**RHTO_06811 – Aspartate-semialdehyde dehydrogenase, Rhodotorula toruloides**

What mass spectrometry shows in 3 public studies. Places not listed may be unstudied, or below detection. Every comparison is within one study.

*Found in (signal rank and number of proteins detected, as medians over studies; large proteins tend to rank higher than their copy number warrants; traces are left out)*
- cultured cells | #350 of 2800 (3 studies, 330 to 370)

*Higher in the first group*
- adapted strain with 20 mmol/L H2O2 (171 h) vs parental strain without H2O2 (168 h), both in late stationary phase — Rhodotorula toruloides cells grown on xylose in batch bioreactors — 1.6x (n=3)

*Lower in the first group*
- xylose vs glucose as sole carbon source — Rhodotorula toruloides CBS 14 cells grown in batch bioreactor cultures under nitrogen limitation — 1.7x (n=3)
- 168 h late stationary phase vs 48 h exponential phase — Rhodotorula toruloides cells grown on xylose in batch bioreactors — 1.5x (n=3)